**ecto-ADP-ribosyltransferase 3 isoform X2 (XP_020956054.1), Sus scrofa**

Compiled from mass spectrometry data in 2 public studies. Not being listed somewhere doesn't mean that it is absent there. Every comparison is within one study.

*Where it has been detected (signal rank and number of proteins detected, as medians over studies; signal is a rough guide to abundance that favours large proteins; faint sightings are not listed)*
- skeletal muscle (thigh); #670 of 1700 (1 study)
- skeletal muscle (upper arm); #710 of 1600 (1 study)
- skeletal muscle; #740 of 1400 (1 study)